Arabidopsis thaliana MSR4 (Peptide methionine sulfoxide reductase A4, chloroplastic)

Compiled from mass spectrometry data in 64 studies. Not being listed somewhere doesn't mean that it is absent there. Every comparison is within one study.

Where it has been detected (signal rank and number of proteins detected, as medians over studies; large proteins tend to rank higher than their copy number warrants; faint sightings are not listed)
seed; #460 of 4600 (2 studies, 270 to 650)
seedling (Arabidopsis thaliana with Actinacidiphila cocklensis); #420 of 2400 (1 study)
seedling (Arabidopsis thaliana with Actinacidiphila bryophytorum); #440 of 2400 (1 study)
seedling; #610 of 3800 (19 studies, middle half 470 to 880)
leaf; #530 of 2300 (16 studies, middle half 440 to 670)
shoot; #710 of 4100 (6 studies, 240 to 2100)
rosette; #570 of 2500 (5 studies, 200 to 1300)
dry seed; #690 of 2800 (1 study)
whole plant; #990 of 4600 (5 studies, 310 to 1800)
cell suspension culture; #1000 of 4800 (1 study)
leaf epidermis (Arabidopsis thaliana with Fusarium graminearum); #1200 of 3600 (1 study)
mature pollen; #1500 of 3700 (1 study)
root; #1900 of 5700 (6 studies, 1300 to 3500)
leaf epidermis; #1500 of 3700 (1 study)
cultured cells; #1600 of 3500 (3 studies, 1400 to 2000)

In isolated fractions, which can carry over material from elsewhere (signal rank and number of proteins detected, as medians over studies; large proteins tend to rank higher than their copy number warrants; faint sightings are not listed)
cell suspension culture, soluble fraction; #510 of 6000 (1 study)
leaf, ammonium sulfate fraction; #280 of 1300 (1 study)
hypocotyl, cytosol; #720 of 2900 (1 study)

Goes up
seeds of Arabidopsis thaliana Col-0; 72 h vs 48 h after imbibition: 1.7x (n=3)
seeds of Arabidopsis thaliana accession Cvi-0 vs seeds of Arabidopsis thaliana accession Col-0; Cvi-0 vs Col-0, imbibed seeds, polysomal fraction: 2.9x (n=3)
seedlings of Arabidopsis thaliana Col-0; clpc1 mutant vs wild type: 1.6x (n=3)
seedlings of Arabidopsis thaliana Col-0; gun1-101 clpc1 double mutant (20 days) vs wild type (11 days): 1.7x (n=3)
whole seedlings of Arabidopsis thaliana Col-0 grown 3 days in the dark; 24 h white light vs 0 h (etiolated): 1.7x (n=3)
whole seedlings of Arabidopsis thaliana Col-0 grown 3 days in the dark; 48 h white light vs 0 h (etiolated): 1.8x (n=3)
whole seedlings of Arabidopsis thaliana Col-0 grown 3 days in the dark; 72 h white light vs 0 h (etiolated): 2.2x (n=3)
whole seedlings of Arabidopsis thaliana Col-0 grown 3 days in the dark; 96 h white light vs 0 h (etiolated): 2x (n=3)
Arabidopsis thaliana cell suspension cultures; light-grown vs dark-grown: 1.9x (n=4)

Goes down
seeds of Arabidopsis thaliana Col-0; 26 h vs 6 h after imbibition: 1.5x (n=3)
Arabidopsis thaliana Col-0 plants; nitrogen starvation vs control with nitrogen: 1.7x (n=4)
Arabidopsis thaliana plants; nitrogen starvation vs control with nitrogen, in atg5 knockout: 2.1x (n=4)
Arabidopsis thaliana plants; nitrogen starvation vs control with nitrogen, in atg7 knockout: 1.9x (n=4)
Arabidopsis thaliana plants; nitrogen starvation vs control with nitrogen, in atg8 nine-gene mutant: 1.7x (n=4)

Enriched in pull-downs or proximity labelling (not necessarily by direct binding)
streptavidin pull-downs of mitochondria from Arabidopsis thaliana root cell cultures; MTF BirA mitochondrial pull-down vs wild-type control pull-down: 2.2x (n=3)